Title: Arabidopsis thaliana NMT3 Phosphoethanolamine N-methyltransferase 3

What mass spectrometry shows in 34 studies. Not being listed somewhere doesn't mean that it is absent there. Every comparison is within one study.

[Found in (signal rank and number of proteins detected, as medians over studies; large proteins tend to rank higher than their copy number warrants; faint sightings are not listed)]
• leaf epidermis — #690 of 3700 (1 study)
• leaf epidermis (Arabidopsis thaliana with Fusarium graminearum) — #920 of 3600 (1 study)
• whole plant — #1600 of 4600 (4 studies, 500 to 3800)
• seedling — #1600 of 4700 (9 studies, middle half 1300 to 1600)
• leaf — #1300 of 2700 (8 studies, middle half 960 to 1700)
• root — #2600 of 7600 (3 studies, 2200 to 3700)
• shoot — #1900 of 4100 (4 studies, 1500 to 2600)
• rosette — #1700 of 3100 (4 studies, 580 to 2600)

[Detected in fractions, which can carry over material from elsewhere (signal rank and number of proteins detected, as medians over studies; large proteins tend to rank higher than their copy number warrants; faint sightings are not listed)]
• leaf, thylakoid membranes — #590 of 2000 (1 study)

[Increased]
• 8 h high light vs normal light [leaves of 5-week-old Arabidopsis thaliana Col-0 plants]: 2.3x (n=4)
• 8 h high light vs normal light, in deg1 mutant [leaves of 5-week-old Arabidopsis thaliana Col-0 plants]: 3.3x (n=4)
• 24 h high light vs control light, wild type [leaves of five-week-old Arabidopsis thaliana plants]: 1.8x (n=3)
• 72 h white light vs 0 h (etiolated) [whole seedlings of Arabidopsis thaliana Col-0 grown 3 days in the dark]: 2.5x (n=3)
• 96 h white light vs 0 h (etiolated) [whole seedlings of Arabidopsis thaliana Col-0 grown 3 days in the dark]: 5x (n=3)

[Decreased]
• ciaf1-1 mutant vs wild type Col-0 [leaves of mature rosette of Arabidopsis thaliana]: 1.4x (n=2)
• pNHP1 line vs wild type [leaves of 28-day-old Arabidopsis thaliana plants]: 1.7x (n=3)
• pNHP2 line vs wild type [leaves of 28-day-old Arabidopsis thaliana plants]: 1.6x (n=3)
• 150 mM NaCl for 2 days vs untreated, in Col-0 [seedlings of Arabidopsis thaliana Col-0]: 2.2x (n=3)
• cycloheximide (24 h) vs no cycloheximide (24 h), wild type [15-day-old Arabidopsis thaliana Col-0 seedlings grown on MS agar with 1% sucrose]: 3.9x (n=5)
• carbon starvation vs control with carbon [Arabidopsis thaliana Col-0 plants]: 8.8x (n=4)
• nitrogen starvation vs control with nitrogen [Arabidopsis thaliana Col-0 plants]: 3.3x (n=4)
• carbon starvation vs control with carbon, in atg5 knockout [Arabidopsis thaliana plants]: 3.6x (n=4)
• nitrogen starvation vs control with nitrogen, in atg5 knockout [Arabidopsis thaliana plants]: 2.2x (n=4); this study has 4 more such comparisons

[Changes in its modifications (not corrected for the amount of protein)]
• K390 ubiquitination (K-ε-GG) (Q9C6B9): dexamethasone (10 µM, 6 h, VND7 induction) vs mock, in VND7-VP16-GR line [10-day-old Arabidopsis thaliana seedlings]: 2.7x lower (n=4)